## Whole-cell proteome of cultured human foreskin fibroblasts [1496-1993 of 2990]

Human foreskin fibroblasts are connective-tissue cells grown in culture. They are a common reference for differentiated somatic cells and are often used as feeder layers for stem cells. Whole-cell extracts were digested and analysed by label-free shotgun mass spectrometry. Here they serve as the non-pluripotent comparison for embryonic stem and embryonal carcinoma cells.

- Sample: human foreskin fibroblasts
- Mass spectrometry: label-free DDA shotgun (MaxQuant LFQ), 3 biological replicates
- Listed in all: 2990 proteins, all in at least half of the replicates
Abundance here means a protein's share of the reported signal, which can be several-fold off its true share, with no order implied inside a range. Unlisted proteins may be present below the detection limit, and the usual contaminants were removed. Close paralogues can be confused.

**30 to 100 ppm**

| gene | protein id |
| --- | --- |
| ABHD10 | Q9NUJ1 |
| ABRACL | Q9P1F3 |
| ACAD11 | Q709F0 |
| ACAD9 | Q9H845 |
| ACOT13 | Q9NPJ3 |
| ACP1 | P24666 |
| ADAM9 | Q13443 |
| ADPGK | Q9BRR6 |
| AGK | Q53H12 |
| AGPS | O00116 |
| AHCYL1 | O43865 |
| ALDH3A2 | P51648 |
| ALDH4A1 | P30038 |
| ANP32E | Q9BTT0 |
| AP3M1 | Q9Y2T2 |
| AP3S1 | Q92572 |
| APLP2 | Q06481 |
| APPL1 | Q9UKG1 |
| ARHGEF7 | Q14155 |
| ARL1 | P40616 |
| ASMTL | O95671 |
| ATP5F1D | P30049 |
| ATP5F1EP2/ATP5F1E | Q5VTU8 |
| ATP5ME | P56385 |
| ATP5MJ | P56378 |
| ATP6V1G1 | O75348 |
| ATP6V1H | Q9UI12 |
| BDH2 | Q9BUT1 |
| BTF3L4 | Q96K17 |
| CAB39 | Q9Y376 |
| CARHSP1 | Q9Y2V2 |
| CARS2 | Q9HA77 |
| CAVIN2 | O95810 |
| CCAR1 | Q8IX12 |
| CD109 | Q6YHK3 |
| CD99 | P14209 |
| CDK5RAP3 | Q96JB5 |
| CHD4 | Q14839 |
| CHID1 | Q9BWS9 |
| CHP1 | Q99653 |
| CLINT1 | Q14677 |
| CLMP | Q9H6B4 |
| CLU | P10909 |
| CMBL | Q96DG6 |
| CNOT1 | A5YKK6 |
| CNRIP1 | Q96F85 |
| CNTNAP1 | P78357 |
| COLEC12 | Q5KU26 |
| COPS5 | Q92905 |
| COPS8 | Q99627 |
| CPSF6 | Q16630 |
| CPSF7 | Q8N684 |
| CSK | P41240 |
| CSNK2A2 | P19784 |
| CTBP1 | Q13363 |
| CTSZ | Q9UBR2 |
| CUL2 | Q13617 |
| CYB5R2 | Q6BCY4 |
| DCTN3 | O75935 |
| DDAH2 | O95865 |
| DDX19A/DDX19B | Q9NUU7 |
| DDX39A | O00148 |
| DDX42 | Q86XP3 |
| DENR | O43583 |
| DGKA | P23743 |
| DIAPH1 | O60610 |
| DNAJA2 | O60884 |
| DNAJB1 | P25685 |
| DOCK7 | Q96N67 |
| DPP7 | Q9UHL4 |
| DYNLT3 | P51808 |
| ECM1 | Q16610 |
| EIF2AK2 | P19525 |
| EIF2B1 | Q14232 |
| EIF3J | O75822 |
| ENG | P17813 |
| EPN1 | Q9Y6I3 |
| ERGIC3 | Q9Y282 |
| FAM98B | Q52LJ0 |
| FDFT1 | P37268 |
| FKBP11 | Q9NYL4 |
| FUBP3 | Q96I24 |
| GABARAPL2/GABARAPL1 | P60520 |
| GAMT | Q14353 |
| GBF1 | Q92538 |
| GNAQ | P50148 |
| GNL1 | P36915 |
| GSDME | O60443 |
| GSK3B | P49841 |
| GTF2I | P78347 |
| HDAC2 | Q92769 |
| HIBCH | Q6NVY1 |
| HINT2 | Q9BX68 |
| HSD17B11 | Q8NBQ5 |
| HSPBP1 | Q9NZL4 |
| IAH1 | Q2TAA2 |
| IL6ST | P40189 |
| IMPA1 | P29218 |
| ISOC2 | Q96AB3 |
| ITGA3 | P26006 |
| ITPR3 | Q14573 |
| KAT7 | O95251 |
| LAMTOR2 | Q9Y2Q5 |
| LIMA1 | Q9UHB6 |
| LMCD1 | Q9NZU5 |
| LMF2 | Q9BU23 |
| LPXN | O60711 |
| LSM6 | P62312 |
| LUC7L3 | O95232 |
| LYPLA1 | O75608 |
| M0QYT0 | M0QYT0 |
| MAGED2 | Q9UNF1 |
| MAGT1 | Q9H0U3 |
| MBOAT7 | Q96N66 |
| MCFD2 | Q8NI22 |
| MCM3 | P25205 |
| MCM7 | P33993 |
| MEMO1 | Q9Y316 |
| MGLL | Q99685 |
| MICAL1 | Q8TDZ2 |
| MICOS13 | Q5XKP0 |
| MOB1A/MOB1B | Q9H8S9 |
| MOV10 | Q9HCE1 |
| MRGPRF | Q96AM1 |
| MRPL4 | Q9BYD3 |
| MT-ATP8 | P03928 |
| MTX2 | O75431 |
| MYO18A | Q92614 |
| NAA10 | P41227 |
| NAA50 | Q9GZZ1 |
| NAGLU | P54802 |
| NASP | P49321 |
| NAXE | Q8NCW5 |
| NCBP1 | Q09161 |
| NCEH1 | Q6PIU2 |
| NCSTN | Q92542 |
| NDUFA3 | O95167 |
| NDUFS5 | O43920 |
| NDUFS8 | O00217 |
| NEDD8 | Q15843 |
| NIBAN1 | Q9BZQ8 |
| NPLOC4 | Q8TAT6 |
| NRBP1 | Q9UHY1 |
| NUCKS1 | Q9H1E3 |
| NUP160 | Q12769 |
| OPTN | Q96CV9 |
| OSBPL3 | Q9H4L5 |
| OSTF1 | Q92882 |
| P3H4 | Q92791 |
| PAM | P19021 |
| PDCD10 | Q9BUL8 |
| PDCD4 | Q53EL6 |
| PGAM5 | Q96HS1 |
| PHF5A | Q7RTV0 |
| PI4KA | P42356 |
| PIN1 | Q13526 |
| PLD3 | Q8IV08 |
| PML | P29590 |
| PMPCB | O75439 |
| PNP | P00491 |
| PNPT1 | Q8TCS8 |
| POFUT2 | Q9Y2G5 |
| POLR2B | P30876 |
| PON2 | Q15165 |
| PPIF | P30405 |
| PPP1CC | P36873 |
| PPP1R14B | Q96C90 |
| PPP6C | O00743 |
| PRKAA1 | Q13131 |
| PRKRA | O75569 |
| PRNP | P04156 |
| PROCR | Q9UNN8 |
| PTCD3 | Q96EY7 |
| PTGR1 | Q14914 |
| PTP4A2/PTP4A1 | Q12974 |
| PYCARD | Q9ULZ3 |
| QDPR | P09417 |
| RAB21 | Q9UL25 |
| RAB32 | Q13637 |
| RAB35 | Q15286 |
| RAB3B | P20337 |
| RAB3GAP1 | Q15042 |
| RAB3GAP2 | Q9H2M9 |
| RBM12 | Q9NTZ6 |
| RBM25 | P49756 |
| RBPMS | Q93062 |
| RIDA | P52758 |
| RNPS1 | Q15287 |
| ROCK2 | O75116 |
| RPL36A/RPL36AL | P83881 |
| RPS4Y1 | P22090 |
| RRM1 | P23921 |
| RTCA | O00442 |
| RTTN | Q86VV8 |
| S100A16 | Q96FQ6 |
| SAP18 | O00422 |
| SARNP | P82979 |
| SCD | O00767 |
| SCPEP1 | Q9HB40 |
| SCRIB | Q14160 |
| SCYL1 | Q96KG9 |
| SEC23IP | Q9Y6Y8 |
| SEC24A | O95486 |
| SEC61B | P60468 |
| SEPHS1 | P49903 |
| SF3B5 | Q9BWJ5 |
| SGTA | O43765 |
| SKIC3 | Q6PGP7 |
| SLC17A5 | Q9NRA2 |
| SLC22A4 | Q9H015 |
| SLK | Q9H2G2 |
| SMC1A | Q14683 |
| SMCHD1 | A6NHR9 |
| SMU1 | Q2TAY7 |
| SNRPA1 | P09661 |
| SOAT1 | P35610 |
| SORBS3 | O60504 |
| SORD | Q00796 |
| SRPRA | P08240 |
| SRRM1 | Q8IYB3 |
| SRRM2 | Q9UQ35 |
| SRSF10 | O75494 |
| SRSF5 | Q13243 |
| STAB1 | Q9NY15 |
| STAU1 | O95793 |
| STRBP | Q96SI9 |
| SUMF2 | Q8NBJ7 |
| SYNC | Q9H7C4 |
| TAX1BP3 | O14907 |
| TBL2 | Q9Y4P3 |
| TGFB1I1 | O43294 |
| TGFBI | Q15582 |
| THRAP3 | Q9Y2W1 |
| TIA1 | P31483 |
| TIMM13 | Q9Y5L4 |
| TIPRL | O75663 |
| TJP1 | Q07157 |
| TLN2 | Q9Y4G6 |
| TM9SF4 | Q92544 |
| TMED5 | Q9Y3A6 |
| TOLLIP | Q9H0E2 |
| TOMM22 | Q9NS69 |
| TOP2B | Q02880 |
| TRA2A | Q13595 |
| TRAM1 | Q15629 |
| TSG101 | Q99816 |
| TSNAX | Q99598 |
| TSPAN3 | O60637 |
| TST | Q16762 |
| TUBG1/TUBG2 | P23258 |
| TXLNA | P40222 |
| UAP1 | Q16222 |
| UBE2L6 | O14933 |
| UBE2M | P61081 |
| UBE2Z | Q9H832 |
| UBTF | P17480 |
| UFD1 | Q92890 |
| UMPS | P11172 |
| UQCRFS1/UQCRFS1P1 | P47985 |
| UQCRQ | O14949 |
| USP7 | Q93009 |
| VPS28 | Q9UK41 |
| VTA1 | Q9NP79 |
| WASHC4 | Q2M389 |
| WDR18 | Q9BV38 |
| WLS | Q5T9L3 |
| YKT6 | O15498 |
| ZMPSTE24 | O75844 |
| ZNF207 | O43670 |

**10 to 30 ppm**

| gene name | protein id |
| --- | --- |
| AAK1 | Q2M2I8 |
| AASDHPPT | Q9NRN7 |
| ABCD3 | P28288 |
| ABI1 | Q8IZP0 |
| ACADSB | P45954 |
| ACIN1 | Q9UKV3 |
| ACP2 | P11117 |
| ACSL1 | P33121 |
| ACSS2 | Q9NR19 |
| ACTR10 | Q9NZ32 |
| ADRM1 | Q16186 |
| AIDA | Q96BJ3 |
| AMPD2 | Q01433 |
| ANKFY1 | Q9P2R3 |
| ANO10 | Q9NW15 |
| AP2S1 | P53680 |
| ARF5 | P84085 |
| ARHGEF2 | Q92974 |
| ARL2 | P36404 |
| ARL8A | Q96BM9 |
| ARMC9 | Q7Z3E5 |
| ARPC5L | Q9BPX5 |
| ASAH1 | Q13510 |
| ATP2B1 | P20020 |
| ATP6V1D | Q9Y5K8 |
| BAX | Q07812 |
| BAZ1B | Q9UIG0 |
| BCAS2 | O75934 |
| BCL2L13 | Q9BXK5 |
| BCLAF1 | Q9NYF8 |
| BPNT1 | O95861 |
| BROX | Q5VW32 |
| C11orf54 | Q9H0W9 |
| CBX5 | P45973 |
| CDIPT | O14735 |
| CERT1 | Q9Y5P4 |
| CHMP4B | Q9H444 |
| CLIP2 | Q9UDT6 |
| CLPTM1 | O96005 |
| COASY | Q13057 |
| COMMD9 | Q9P000 |
| CORO2B | Q9UQ03 |
| COX7C | P15954 |
| CSNK1A1 | P48729 |
| CSTF1 | Q05048 |
| CSTF2 | P33240 |
| CTHRC1 | Q96CG8 |
| CUL3 | Q13618 |
| DCPS | Q96C86 |
| DCTD | P32321 |
| DDX21 | Q9NR30 |
| DDX23 | Q9BUQ8 |
| DNAJC3 | Q13217 |
| DNM1 | Q05193 |
| DPM1 | O60762 |
| DTYMK | P23919 |
| DUSP3 | P51452 |
| EIF2B4 | Q9UI10 |
| ELMO2 | Q96JJ3 |
| EPB41L3 | Q9Y2J2 |
| EXOC4 | Q96A65 |
| FCGRT | P55899 |
| FTSJ3 | Q8IY81 |
| GCLM | P48507 |
| GFUS | Q13630 |
| GGH | Q92820 |
| GLTP | Q9NZD2 |
| GLYR1 | Q49A26 |
| GM2A | P17900 |
| GMPPA | Q96IJ6 |
| GMPR2 | Q9P2T1 |
| GNA13 | Q14344 |
| GNG5 | P63218 |
| GNPNAT1 | Q96EK6 |
| GOLGA2 | Q08379 |
| GOLGA3 | Q08378 |
| GRPEL1 | Q9HAV7 |
| GRWD1 | Q9BQ67 |
| GUK1 | Q16774 |
| GYS1 | P13807 |
| HDGFL2 | Q7Z4V5 |
| HEBP2 | Q9Y5Z4 |
| HERC4 | Q5GLZ8 |
| HMOX2 | P30519 |
| HNRNPLL | Q8WVV9 |
| HSBP1 | O75506 |
| HYDIN | Q4G0P3 |
| ICAM1 | P05362 |
| IDE | P14735 |
| IFITM2 | Q01629 |
| IGF2BP1 | Q9NZI8 |
| IST1 | P53990 |
| ITPA | Q9BY32 |
| KDSR | Q06136 |
| KIFBP | Q96EK5 |
| LAMTOR5 | O43504 |
| LDLR | P01130 |
| LLGL1 | Q15334 |
| LOX | P28300 |
| LPIN1 | Q14693 |
| LRRFIP2 | Q9Y608 |
| LSM2 | Q9Y333 |
| LSM3 | P62310 |
| LSM8 | O95777 |
| LUM | P51884 |
| MAP1S | Q66K74 |
| MAP4K4 | O95819 |
| MARK3/MARK1 | P27448 |
| MAVS | Q7Z434 |
| MCM4 | P33991 |
| MMUT | P22033 |
| MOXD1 | Q6UVY6 |
| MPDU1 | O75352 |
| MPV17 | P39210 |
| MRPL11 | Q9Y3B7 |
| MRPL38 | Q96DV4 |
| MRPL49 | Q13405 |
| MRPL9 | Q9BYD2 |
| MSMO1 | Q15800 |
| MYO9B | Q13459 |
| NDUFB7 | P17568 |
| NDUFS6 | O75380 |
| NIF3L1 | Q9GZT8 |
| NRDC | O43847 |
| NSUN2 | Q08J23 |
| NT5C2 | P49902 |
| NUP205 | Q92621 |
| NUP62 | P37198 |
| OGA | O60502 |
| OSBP | P22059 |
| PABPN1 | Q86U42 |
| PACSIN2 | Q9UNF0 |
| PAPSS1 | O43252 |
| PBDC1 | Q9BVG4 |
| PCYT1A | P49585 |
| PDPR | Q8NCN5 |
| PDSS2 | Q86YH6 |
| PEF1 | Q9UBV8 |
| PEX11B | O96011 |
| PEX19/DCAF8 | P40855 |
| PFDN2 | Q9UHV9 |
| PFDN6 | O15212 |
| PGM2 | Q96G03 |
| PI4K2A | Q9BTU6 |
| PLSCR1 | O15162 |
| POLR2E | P19388 |
| PPIH | O43447 |
| PPT1 | P50897 |
| PRAF2 | O60831 |
| PRPF4 | O43172 |
| PRPF6 | O94906 |
| PSME3 | P61289 |
| PSMF1 | Q92530 |
| PTGES2 | Q9H7Z7 |
| PTPN23 | Q9H3S7 |
| RAB23 | Q9ULC3 |
| RAB8A | P61006 |
| RAB9A | P51151 |
| RAP1A | P62834 |
| RBM8A | Q9Y5S9 |
| RBMS1 | P29558 |
| RBX1 | P62877 |
| RIC8A | Q9NPQ8 |
| RNF114 | Q9Y508 |
| ROCK1 | Q13464 |
| RPA3 | P35244 |
| RPE | Q96AT9 |
| RPF2 | Q9H7B2 |
| RPL22L1 | Q6P5R6 |
| RRS1 | Q15050 |
| SAFB | Q15424 |
| SART3 | Q15020 |
| SEC16A | O15027 |
| SEC61G | P60059 |
| SEH1L | Q96EE3 |
| SEL1L | Q9UBV2 |
| SEPTIN10 | Q9P0V9 |
| SF3A2 | Q15428 |
| SH3PXD2B | A1X283 |
| SIGMAR1 | Q99720 |
| SLC11A2 | P49281 |
| SLC25A12 | O75746 |
| SLC44A1 | Q8WWI5 |
| SMARCC1 | Q92922 |
| SNRPG/SNRPGP15 | P62308 |
| SNX18 | Q96RF0 |
| SPATS2L | Q9NUQ6 |
| SPTLC1 | O15269 |
| STK24 | Q9Y6E0 |
| STXBP3 | O00186 |
| SUMF1 | Q8NBK3 |
| SYNE3 | Q6ZMZ3 |
| TACO1 | Q9BSH4 |
| TAPBP | O15533 |
| TBC1D15 | Q8TC07 |
| TBCE | Q15813 |
| THOC2 | Q8NI27 |
| TIGAR | Q9NQ88 |
| TIMM50 | Q3ZCQ8 |
| TIMP2 | P16035 |
| TKFC | Q3LXA3 |
| TMCO1 | Q9UM00 |
| TMEM205 | Q6UW68 |
| TMEM214 | Q6NUQ4 |
| TMT1A | Q9H8H3 |
| TMTC3 | Q6ZXV5 |
| TOM1 | O60784 |
| TOR1AIP2 | Q8NFQ8 |
| TP53BP1 | Q12888 |
| TPM1 | P09493 |
| TRADD | Q15628 |
| TRIO | O75962 |
| TRIP10 | Q15642 |
| TRMT10C | Q7L0Y3 |
| TSFM | P43897 |
| UBQLN2 | Q9UHD9 |
| UBXN4 | Q92575 |
| UBXN6 | Q9BZV1 |
| UFC1 | Q9Y3C8 |
| USP39 | Q53GS9 |
| WDR44 | Q5JSH3 |
| WDR82 | Q6UXN9 |
| YAP1 | P46937 |
| YES1 | P07947 |
| YTHDF2 | Q9Y5A9 |
| ZBTB8OS | Q8IWT0 |
| ZC3HAV1 | Q7Z2W4 |
| ZNF326 | Q5BKZ1 |
| ZW10 | O43264 |